Calsyntenin-3 (CLSTN3) in Macaca mulatta

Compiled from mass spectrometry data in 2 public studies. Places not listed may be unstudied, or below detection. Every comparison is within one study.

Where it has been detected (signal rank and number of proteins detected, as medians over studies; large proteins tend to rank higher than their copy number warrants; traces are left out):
cerebrospinal fluid — no. 260 of 750 (1 study)
adrenal gland — no. 2900 of 7100 (1 study)
hippocampus — no. 3000 of 5800 (1 study)
supramarginal gyrus — no. 3300 of 6200 (1 study)
hypothalamus — no. 3500 of 6100 (1 study)
superior temporal gyrus — no. 4100 of 6000 (1 study)
frontal pole — no. 4200 of 6000 (1 study)